# SAUSA300_0746 (TPR domain protein) in Staphylococcus aureus

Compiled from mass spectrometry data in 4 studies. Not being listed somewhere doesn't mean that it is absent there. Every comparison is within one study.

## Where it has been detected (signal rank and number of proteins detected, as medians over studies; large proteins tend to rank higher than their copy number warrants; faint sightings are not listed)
* cultured cells	no. 1200 of 1900 (3 studies, 280 to 1200)

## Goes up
* 6 µM L15 (5 h) vs DMSO [Staphylococcus aureus USA300 Lac (JE2) cells]: 1.6x (n=4)
* cefazolin (16 µg/mL) vs untreated [Staphylococcus aureus USA300 JE2 cultures in BHI broth]: 1.6x (n=3)
* growth in milk vs growth on bovine serum [Staphylococcus aureus JE2 (MRSA) cultures grown on agar]: 1.6x (n=5)